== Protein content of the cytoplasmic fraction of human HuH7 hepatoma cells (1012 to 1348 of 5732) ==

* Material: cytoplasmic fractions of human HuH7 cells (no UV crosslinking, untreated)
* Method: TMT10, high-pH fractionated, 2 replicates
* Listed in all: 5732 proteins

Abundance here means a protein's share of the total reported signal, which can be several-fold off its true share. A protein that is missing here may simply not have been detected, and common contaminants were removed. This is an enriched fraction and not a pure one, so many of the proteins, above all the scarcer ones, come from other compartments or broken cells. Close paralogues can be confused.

gene name	name	amount (ppm)	usual location
CMPK1	UMP-CMP kinase	250	nucleus and cytoplasm
MKI67	Proliferation marker protein Ki-67	250	chromosome and nucleus
ERC1	ELKS/Rab6-interacting/CAST family member 1	250	cytoplasm and cytoskeleton
ERBIN	Erbin	250	cell junction and hemidesmosome
BOP1	Ribosome biogenesis protein BOP1	250	nucleus and nucleolus
A1CF	APOBEC1 complementation factor	250	nucleus and endoplasmic reticulum
RBMX	RNA-binding motif protein, X chromosome	250	nucleus
EIF2B5	Translation initiation factor eIF-2B subunit epsilon	250	
SEC22B	Vesicle-trafficking protein SEC22b	250	endoplasmic reticulum and Golgi
PDHA1	Pyruvate dehydrogenase E1 component subunit alpha, somatic form, mitochondrial	250	mitochondrion
ARFGAP3	ADP-ribosylation factor GTPase-activating protein 3	250	
CDV3	Protein CDV3 homolog	250	
LIN28B	Protein lin-28 homolog B	250	nucleus and nucleolus
H4C1	Histone H4	250	nucleus and chromosome
THOP1	Thimet oligopeptidase	250	cytoplasm
TNPO3	Transportin-3	250	
LARP7	La-related protein 7	250	nucleus and nucleoplasm
ELMO2	Engulfment and cell motility protein 2	250	
NOP14	Nucleolar protein 14	250	nucleus and nucleolus
PTPRF	Receptor-type tyrosine-protein phosphatase F	250	membrane
VASP	Vasodilator-stimulated phosphoprotein	250	cytoplasm and cytoskeleton
KIF2C	Kinesin-like protein KIF2C	250	cytoplasm and cytoskeleton
OSBPL9	Oxysterol-binding protein-related protein 9	250	late endosome membrane and Golgi
SEC62	Translocation protein SEC62	250	
FAF2	FAS-associated factor 2	250	cytoplasm and lipid droplet
EXOC5	Exocyst complex component 5	250	
CCDC93	Coiled-coil domain-containing protein 93	250	
ZYX	Zyxin	250	cytoplasm and cytoskeleton
YWHAQ	14-3-3 protein theta	250	cytoplasm
SLC1A5	Neutral amino acid transporter B(0)	250	cell membrane and melanosome
DHCR24	Delta(24)-sterol reductase	250	endoplasmic reticulum and Golgi
COTL1	Coactosin-like protein	250	cytoplasm and cytoskeleton
BIN1	Myc box-dependent-interacting protein 1	250	nucleus and cytoplasm
TAGLN2	Transgelin-2	250	
TCERG1	Transcription elongation regulator 1	250	nucleus
SNX1	Sorting nexin-1	250	endosome membrane and Golgi
PFKL	ATP-dependent 6-phosphofructokinase, liver type	240	cytoplasm
LSG1	Large subunit GTPase 1 homolog	240	cytoplasm and endoplasmic reticulum
ACBD3	Golgi resident protein GCP60	240	Golgi and mitochondrion
SQLE	Squalene monooxygenase	240	microsome membrane and endoplasmic reticulum
GRSF1	G-rich sequence factor 1	240	
SCRN1	Secernin-1	240	cytoplasm
GLUL	Glutamine synthetase	240	cytoplasm and cytosol
CXADR	Coxsackievirus and adenovirus receptor	240	cell membrane and basolateral cell membrane
MTCL1	Microtubule cross-linking factor 1	240	lateral cell membrane and apical cell membrane
ACADSB	Short/branched chain specific acyl-CoA dehydrogenase, mitochondrial	240	mitochondrion
ACTL6A	Actin-like protein 6A	240	nucleus
WFS1	Wolframin	240	endoplasmic reticulum and cytoplasmic vesicle
PCYT1A	Choline-phosphate cytidylyltransferase A	240	cytoplasm and cytosol
PPIF	Peptidyl-prolyl cis-trans isomerase F, mitochondrial	240	mitochondrion
MRPS27	28S ribosomal protein S27, mitochondrial	240	
PLCB1	Phosphoinositide phospholipase C	240	
SMG5	Nonsense-mediated mRNA decay factor SMG5	240	cytoplasm and nucleus
CCDC86	Coiled-coil domain-containing protein 86	240	nucleus and chromosome
AP2M1	AP-2 complex subunit mu	240	
TECR	Very-long-chain enoyl-CoA reductase	240	endoplasmic reticulum
BUB1B	Mitotic checkpoint serine/threonine-protein kinase BUB1 beta	240	cytoplasm and nucleus
ATP5PO	ATP synthase peripheral stalk subunit OSCP, mitochondrial	240	mitochondrion
MRPS5	Small ribosomal subunit protein uS5m	240	mitochondrion
PARK7	Parkinson disease protein 7	240	cell membrane and cytoplasm
PRDX1	Peroxiredoxin-1	240	cytoplasm and melanosome
EXOC2	Exocyst complex component 2	240	midbody and midbody ring
RPL12	Large ribosomal subunit protein uL11	240	cytoplasm
ELP3	Elongator complex protein 3	240	cytoplasm and nucleus
JAG1	Protein jagged-1	240	membrane and cell membrane
RNF40	E3 ubiquitin-protein ligase BRE1B	240	nucleus
CDC73	Parafibromin	240	nucleus
PAPOLA	Poly(A) polymerase alpha	240	cytoplasm and nucleus
DHX36	ATP-dependent DNA/RNA helicase DHX36	240	nucleus and cytoplasm
TRIP4	Activating signal cointegrator 1	240	nucleus and cytoplasm
MRPL1	Large ribosomal subunit protein uL1m	240	mitochondrion
TRIP11	Thyroid receptor-interacting protein 11	240	Golgi and cytoplasm
UCHL5	Ubiquitin carboxyl-terminal hydrolase isozyme L5	240	cytoplasm and nucleus
SCYL1	N-terminal kinase-like protein	240	
RPS14	Small ribosomal subunit protein uS11	240	cytoplasm and nucleus
TBRG4	FAST kinase domain-containing protein 4	240	mitochondrion
ANP32E	Acidic leucine-rich nuclear phosphoprotein 32 family member E	240	
PALS2	Protein PALS2	240	membrane
LACTB2	Endoribonuclease LACTB2	240	mitochondrion
CYP51A1	Lanosterol 14-alpha demethylase	240	endoplasmic reticulum and microsome membrane
SCRIB	Protein scribble homolog	240	
RAB8A	Ras-related protein Rab-8A	240	cell membrane and Golgi
DSTN	Destrin	240	
SRP54	Signal recognition particle subunit SRP54	240	nucleus and cytoplasm
VAT1	Synaptic vesicle membrane protein VAT-1 homolog	240	cytoplasm and mitochondrion
LRRC40	Leucine-rich repeat-containing protein 40	240	
CHD1	Chromodomain-helicase-DNA-binding protein 1	240	nucleus and cytoplasm
PRRC1	Protein PRRC1	240	Golgi and cytoplasm
SKIC2	Superkiller complex protein 2	240	nucleus and cytoplasm
CHERP	Calcium homeostasis endoplasmic reticulum protein	240	
ALDH2	Aldehyde dehydrogenase, mitochondrial	240	mitochondrion
EHD4	EH domain-containing protein 4	240	early endosome membrane and recycling endosome membrane
XPO4	Exportin-4	230	
ADGRG6	Adhesion G-protein coupled receptor G6	230	cell membrane
KIF4A	Chromosome-associated kinesin KIF4A	230	nucleus and cytoplasm
ACAD9	Complex I assembly factor ACAD9, mitochondrial	230	mitochondrion
PSMB7	Proteasome subunit beta type-7	230	cytoplasm and nucleus
TACC3	Transforming acidic coiled-coil-containing protein 3	230	cytoplasm and cytoskeleton
VPS13C	Intermembrane lipid transfer protein VPS13C	230	mitochondrion and lipid droplet
PCBP1	Poly(rC)-binding protein 1	230	nucleus and cytoplasm
RNF213	E3 ubiquitin-protein ligase RNF213	230	
IDH3B	Isocitrate dehydrogenase	230	
SLC16A1	Monocarboxylate transporter 1	230	cell membrane and basolateral cell membrane
XPNPEP1	Xaa-Pro aminopeptidase 1	230	cytoplasm and cytosol
SRSF4	Serine/arginine-rich splicing factor 4	230	nucleus
GLUD1	Glutamate dehydrogenase 1, mitochondrial	230	mitochondrion and endoplasmic reticulum
RAB6A	Ras-related protein Rab-6A	230	Golgi and cytoplasmic vesicle
PDS5B	Sister chromatid cohesion protein PDS5 homolog B	230	nucleus
PYGL	Glycogen phosphorylase, liver form	230	cytoplasm and cytosol
ERAP1	Endoplasmic reticulum aminopeptidase 1	230	endoplasmic reticulum
MMUT	Methylmalonyl-CoA mutase, mitochondrial	230	mitochondrion and cytoplasm
WAPL	Wings apart-like protein homolog	230	nucleus and chromosome
DDAH1	N(G),N(G)-dimethylarginine dimethylaminohydrolase 1	230	
MRPS9	Small ribosomal subunit protein uS9m	230	mitochondrion
AP1M1	AP-1 complex subunit mu-1	230	Golgi and cytoplasmic vesicle
FUBP3	Far upstream element-binding protein 3	230	nucleus
PSMD7	26S proteasome non-ATPase regulatory subunit 7	230	
TM9SF4	Transmembrane 9 superfamily member	230	
PSMB3	Proteasome subunit beta type-3	230	
CLPTM1L	Cisplatin resistance related protein CRR9p, isoform CRA_c	230	
KHSRP	Far upstream element-binding protein 2	230	nucleus and cytoplasm
FXR2	RNA-binding protein FXR2	230	cytoplasm and cytoplasmic ribonucleoprotein granule
AGRN	Agrin	230	
KIF2A	Kinesin-like protein KIF2A	230	cytoplasm and cytoskeleton
MAP4K4	Mitogen-activated protein kinase kinase kinase kinase 4	230	
TXLNG	Gamma-taxilin	230	nucleus and cytoplasm
ANO6	Anoctamin-6	230	cell membrane
SFPQ	Splicing factor, proline- and glutamine-rich	230	nucleus and cytoplasm
TOMM40	Mitochondrial import receptor subunit TOM40 homolog	230	mitochondrion
RRM2	Ribonucleoside-diphosphate reductase subunit M2	230	cytoplasm and nucleus
HGD	Homogentisate 1,2-dioxygenase	230	
WDR70	WD repeat-containing protein 70	230	
NAA25	N-alpha-acetyltransferase 25, NatB auxiliary subunit	230	cytoplasm
CUL4B	Cullin 4B, isoform CRA_e	230	
HSD17B12	Very-long-chain 3-oxoacyl-CoA reductase	230	endoplasmic reticulum
EGFR	Epidermal growth factor receptor	230	cell membrane and endoplasmic reticulum
UMPS	Uridine 5'-monophosphate synthase	230	
PLOD1	Procollagen-lysine,2-oxoglutarate 5-dioxygenase 1	230	rough endoplasmic reticulum membrane
YWHAB	14-3-3 protein beta/alpha	230	cytoplasm and melanosome
PKN2	Serine/threonine-protein kinase N2	230	cytoplasm and nucleus
NPLOC4	Nuclear protein localization protein 4 homolog	230	cytoplasm and cytosol
CDH2	Cadherin-2	230	cell membrane and sarcolemma
TRMT6	tRNA (adenine(58)-N(1))-methyltransferase non-catalytic subunit TRM6	230	nucleus
SART1	U4/U6.U5 tri-snRNP-associated protein 1	230	nucleus
GPS1	COP9 signalosome complex subunit 1	230	
RAB8B	Ras-related protein Rab-8B	230	cell membrane and cytoplasmic vesicle
RPS5	40S ribosomal protein S5	220	
SRM	Spermidine synthase	220	
TOR1AIP1	Torsin-1A-interacting protein 1	220	nucleus
ARFIP1	Arfaptin-1	220	Golgi
CNN2	Calponin	220	
PPP2R2A	Serine/threonine-protein phosphatase 2A 55 kDa regulatory subunit B alpha isoform	220	
ASGR1	Asialoglycoprotein receptor 1	220	membrane and secreted
FBLN1	Fibulin-1	220	secreted and extracellular space
RPS20	Small ribosomal subunit protein uS10	220	cytoplasm
PSMD4	26S proteasome non-ATPase regulatory subunit 4	220	
NUCB1	Nucleobindin-1	220	Golgi and cytoplasm
BAIAP2L1	BAR/IMD domain-containing adapter protein 2-like 1	220	cytoplasm and cytoskeleton
NDUFS3	NADH dehydrogenase [ubiquinone] iron-sulfur protein 3, mitochondrial	220	mitochondrion
PPP6C	Serine/threonine-protein phosphatase 6 catalytic subunit	220	mitochondrion and cytoplasm
MRPS22	28S ribosomal protein S22, mitochondrial	220	
DHFR	Dihydrofolate reductase	220	mitochondrion and cytoplasm
BAG2	BAG family molecular chaperone regulator 2	220	
CLPX	ATP-dependent clpX-like chaperone, mitochondrial	220	mitochondrion
ZFYVE16	Zinc finger FYVE domain-containing protein 16	220	cytoplasm and early endosome membrane
HOOK1	Protein Hook homolog 1	220	cytoplasm and cytoskeleton
BAX	Apoptosis regulator BAX	220	mitochondrion and cytoplasm
ATP5IF1	ATPase inhibitor, mitochondrial	220	mitochondrion
COPS2	COP9 signalosome complex subunit 2	220	cytoplasm and nucleus
COPS3	COP9 signalosome complex subunit 3	220	cytoplasm and nucleus
UAP1	UDP-N-acetylhexosamine pyrophosphorylase	220	cytoplasm and cytosol
GBA	Glucosylceramidase	220	
SERPINB6	Serpin B6	220	
NANS	N-acetylneuraminate-9-phosphate synthase	220	
LRBA	Lipopolysaccharide-responsive and beige-like anchor protein	220	cell membrane and endoplasmic reticulum
PEPD	Xaa-Pro dipeptidase	220	
MRPS15	Small ribosomal subunit protein uS15m	220	mitochondrion
RBM39	RNA-binding protein 39	220	nucleus
USP47	Ubiquitin carboxyl-terminal hydrolase 47	220	cytoplasm
PHLDB2	Pleckstrin homology-like domain family B member 2	220	cytoplasm and cell cortex
TNS3	Tensin-3	220	cell junction and focal adhesion
USP19	Ubiquitin carboxyl-terminal hydrolase 19	220	endoplasmic reticulum
GYS1	Glycogen [starch] synthase, muscle	220	
RCN1	Reticulocalbin-1	220	endoplasmic reticulum
LMAN2	Vesicular integral-membrane protein VIP36	220	endoplasmic reticulum and Golgi
RPL37A	Large ribosomal subunit protein eL43	220	cytoplasm
POLR3A	DNA-directed RNA polymerase III subunit RPC1	220	nucleus and cytoplasm
LTV1	Protein LTV1 homolog	220	cytoplasm
GRHPR	Glyoxylate reductase/hydroxypyruvate reductase	220	
BCL2L13	Bcl-2-like protein 13	220	mitochondrion and nucleus
ACO1	Cytoplasmic aconitate hydratase	220	cytoplasm and cytosol
ELP2	Elongator complex protein 2	220	cytoplasm and nucleus
EXOC4	Exocyst complex component 4	220	midbody and midbody ring
FARSA	Phenylalanine--tRNA ligase alpha subunit	220	
HADH	Hydroxyacyl-coenzyme A dehydrogenase, mitochondrial	220	
SAFB	Scaffold attachment factor B1	220	nucleus
TMX1	Thioredoxin-related transmembrane protein 1	220	endoplasmic reticulum and mitochondrion
POLD3	DNA polymerase delta subunit 3	220	cytoplasm and nucleus
PSME3	Proteasome activator complex subunit 3	220	
ACSS3	Acyl-CoA synthetase short-chain family member 3, mitochondrial	220	
TSG101	Tumor susceptibility gene 101 protein	220	cytoplasm and early endosome membrane
UBXN1	UBX domain-containing protein 1	220	
PMPCB	Mitochondrial-processing peptidase subunit beta	220	mitochondrion
PRPS1	Ribose-phosphate pyrophosphokinase 1	220	
SYNJ2	Synaptojanin-2	220	cytoplasm and cell membrane
CARM1	Histone-arginine methyltransferase CARM1	210	nucleus and cytoplasm
AAK1	AP2-associated protein kinase 1	210	
ADAR	Double-stranded RNA-specific adenosine deaminase	210	cytoplasm and nucleus
PDPR	Pyruvate dehydrogenase phosphatase regulatory subunit, mitochondrial	210	mitochondrion
RCN2	Reticulocalbin-2	210	endoplasmic reticulum
RBM28	RNA-binding protein 28	210	nucleus and nucleolus
SF1	Splicing factor 1	210	nucleus
APMAP	Adipocyte plasma membrane-associated protein	210	membrane
GMDS	GDP-mannose 4,6 dehydratase	210	
UBE4A	Ubiquitin conjugation factor E4 A	210	cytoplasm
CHCHD3	MICOS complex subunit	210	
PBK	Lymphokine-activated killer T-cell-originated protein kinase	210	
CAPG	Macrophage-capping protein	210	nucleus and cytoplasm
DLAT	Dihydrolipoyllysine-residue acetyltransferase component of pyruvate dehydrogenase complex, mitochondrial	210	mitochondrion
ADD3	Gamma-adducin	210	cytoplasm and cytoskeleton
SEC24D	Protein transport protein Sec24D	210	cytoplasmic vesicle and copii-coated vesicle membrane
CERT1	Ceramide transfer protein	210	cytoplasm and Golgi
PRPF6	Pre-mRNA-processing factor 6	210	nucleus and nucleoplasm
LAD1	Ladinin-1	210	
STX7	Syntaxin-7	210	early endosome membrane
PRDX3	Thioredoxin-dependent peroxide reductase, mitochondrial	210	mitochondrion and cytoplasm
TRIM71	E3 ubiquitin-protein ligase TRIM71	210	cytoplasm and p-body
SSBP1	Single-stranded DNA-binding protein, mitochondrial	210	mitochondrion
PUS7L	Pseudouridylate synthase PUS7L	210	
IPO11	Importin-11	210	
TTC27	Tetratricopeptide repeat protein 27	210	
DRG1	Developmentally-regulated GTP-binding protein 1	210	nucleus and cytoplasm
ANP32B	Acidic leucine-rich nuclear phosphoprotein 32 family member B	210	nucleus and cytoplasm
ACADM	Medium-chain-specific acyl-CoA dehydrogenase, mitochondrial	210	
XPOT	Exportin-T	210	nucleus and cytoplasm
BCCIP	BRCA2 and CDKN1A-interacting protein	210	nucleus and cytoplasm
TBC1D9B	TBC1 domain family member 9B	210	membrane
SH3PXD2B	SH3 and PX domain-containing protein 2B	210	cytoplasm and cell projection
ATP2C1	Calcium-transporting ATPase	210	
MLH1	DNA mismatch repair protein Mlh1	210	nucleus and chromosome
FAM50A	Protein FAM50A	210	nucleus
HCFC1	Host cell factor 1	210	cytoplasm and nucleus
TAOK1	Serine/threonine-protein kinase TAO1	210	cytoplasm
CRYZ	Quinone oxidoreductase	210	cytoplasm
CHMP4B	Charged multivesicular body protein 4b	210	cytoplasm and cytosol
CHMP2A	Charged multivesicular body protein 2a	210	late endosome membrane and nucleus
EHBP1	EH domain-binding protein 1	210	cytoplasm and membrane
ACAT1	Acetyl-CoA acetyltransferase, mitochondrial	210	
RTCA	RNA 3'-terminal phosphate cyclase	210	nucleus and nucleoplasm
RAB5C	Ras-related protein Rab-5C	210	cell membrane and early endosome membrane
CCDC50	Coiled-coil domain-containing protein 50	210	cytoplasm
BPNT2	Golgi-resident adenosine 3',5'-bisphosphate 3'-phosphatase	210	Golgi
POLR2B	DNA-directed RNA polymerase subunit beta	210	
OS9	Protein OS-9	210	endoplasmic reticulum
TYW1	S-adenosyl-L-methionine-dependent tRNA 4-demethylwyosine synthase TYW1	210	
SCARB1	SCARB1 protein	210	
EIF3M	Eukaryotic translation initiation factor 3 subunit M	210	cytoplasm
CAPZA1	F-actin-capping protein subunit alpha-1	210	cytoplasm and cytoskeleton
GRPEL1	GrpE protein homolog 1, mitochondrial	210	mitochondrion
AJUBA	LIM domain-containing protein ajuba	210	cytoplasm and cytoskeleton
RFC5	Replication factor C subunit 5	210	nucleus
PFN2	Profilin	210	
IGF2BP2	Insulin-like growth factor 2 mRNA-binding protein 2	210	
CKAP2	Cytoskeleton-associated protein 2	210	cytoplasm and cytoskeleton
PRKAA1	5'-AMP-activated protein kinase catalytic subunit alpha-1	210	cytoplasm and nucleus
PHF6	PHD finger protein 6	210	
CUL5	Cullin-5	210	nucleus
HSPE1	10 kDa heat shock protein, mitochondrial	210	mitochondrion
YTHDC1	YTH domain-containing protein 1	210	
DNM2	Dynamin-2	210	cytoplasm and cytoskeleton
IST1	IST1 homolog	210	cytoplasmic vesicle and cytoplasm
NUP133	Nuclear pore complex protein Nup133	210	nucleus and nuclear pore complex
NUP88	Nuclear pore complex protein Nup88	210	nucleus and nuclear pore complex
ERP29	Endoplasmic reticulum resident protein 29	210	endoplasmic reticulum and melanosome
MAOB	Amine oxidase [flavin-containing] B	210	mitochondrion
HSPB1	Heat shock protein beta-1	200	cytoplasm and nucleus
ARHGAP18	Rho GTPase-activating protein 18	200	cytoplasm
INTS3	Integrator complex subunit 3	200	nucleus and cytoplasm
NHSL1	NHS-like protein 1	200	
ARFGAP2	ADP-ribosylation factor GTPase-activating protein 2	200	
RPS15	40S ribosomal protein S15	200	
STAU2	Double-stranded RNA-binding protein Staufen homolog 2	200	cytoplasm and nucleus
RINT1	RAD50-interacting protein 1	200	cytoplasm and endoplasmic reticulum
HSPA14	Heat shock 70 kDa protein 14	200	cytoplasm and cytosol
CAPN7	Calpain-7	200	nucleus
RTN3	Reticulon-3	200	endoplasmic reticulum and Golgi
MTUS1	Microtubule-associated tumor suppressor 1	200	mitochondrion and Golgi
HIP1R	Huntingtin-interacting protein 1-related protein	200	cytoplasm and perinuclear region
PCNP	PEST proteolytic signal-containing nuclear protein	200	nucleus
YTHDF2	YTH domain-containing family protein 2	200	cytoplasm and cytosol
SDHB	Succinate dehydrogenase [ubiquinone] iron-sulfur subunit, mitochondrial	200	
ARHGAP35	Rho GTPase-activating protein 35	200	cytoplasm and cytoskeleton
KDM5C	Lysine-specific demethylase 5C	200	nucleus
GTF2F2	General transcription factor IIF subunit 2	200	nucleus
DNAJB11	DnaJ homolog subfamily B member 11	200	endoplasmic reticulum
LRRFIP1	Leucine-rich repeat flightless-interacting protein 1	200	nucleus and cytoplasm
AGK	Acylglycerol kinase, mitochondrial	200	mitochondrion
COPG2	Coatomer subunit gamma-2	200	cytoplasm and cytosol
ARF4	ADP-ribosylation factor 4	200	Golgi and membrane
CASK	Peripheral plasma membrane protein CASK	200	nucleus and cytoplasm
GEMIN4	Gem-associated protein 4	200	
BTF3	Transcription factor BTF3	200	cytoplasm and nucleus
TPD52L2	Tumor protein D54	200	
SPAG5	Sperm-associated antigen 5	200	cytoplasm and cytoskeleton
HGS	Hepatocyte growth factor-regulated tyrosine kinase substrate	200	cytoplasm and early endosome membrane
EXOC1	Exocyst complex component 1	200	midbody and midbody ring
DTYMK	Thymidylate kinase	200	
SPATS2	Spermatogenesis-associated serine-rich protein 2	200	cytoplasm
GRB2	Growth factor receptor-bound protein 2	200	nucleus and cytoplasm
LMNB1	Lamin-B1	200	nucleus
TXNL1	Thioredoxin-like protein 1	200	cytoplasm and nucleus
ARHGAP1	Rho GTPase-activating protein 1	200	cytoplasm
GLRX3	Glutaredoxin-3	200	cytoplasm and cytosol
XRN1	5'-3' exoribonuclease 1	200	cytoplasm
CPNE3	Copine-3	200	nucleus and cytoplasm
LTN1	E3 ubiquitin-protein ligase listerin	200	cytoplasm and cytosol
CA2	Carbonic anhydrase 2	200	cytoplasm and cell membrane
ERLIN2	Erlin-2	200	
ECE1	Endothelin-converting enzyme 1	200	cell membrane
ERGIC1	Endoplasmic reticulum-Golgi intermediate compartment protein 1	200	endoplasmic reticulum and Golgi
LSM12	Protein LSM12	200	cytoplasm
CCDC9	Coiled-coil domain-containing protein 9	200	
FAF1	FAS-associated factor 1	200	nucleus
CSK	Tyrosine-protein kinase CSK	200	cytoplasm and cell membrane
AARS2	Alanine--tRNA ligase, mitochondrial	200	mitochondrion
EIF4A3	Eukaryotic initiation factor 4A-III	200	nucleus and cytoplasm
GCC1	GRIP and coiled-coil domain-containing protein 1	200	cytoplasm and Golgi
DHCR7	7-dehydrocholesterol reductase	200	endoplasmic reticulum
PROM1	Prominin-1	200	apical cell membrane and cell projection
NAA50	N-alpha-acetyltransferase 50	200	
PPAT	Amidophosphoribosyltransferase	200	
ANXA11	Annexin A11	200	cytoplasm and melanosome
EIF2B3	Translation initiation factor eIF2B subunit gamma	200	cytoplasm and cytosol
NUP98	Nuclear pore complex protein Nup98-Nup96	200	nucleus and nuclear pore complex
GLOD4	Glyoxalase domain-containing protein 4	200	mitochondrion
ANKFY1	Rabankyrin-5	200	cytoplasm and endosome membrane
COG1	Conserved oligomeric Golgi complex subunit 1	200	Golgi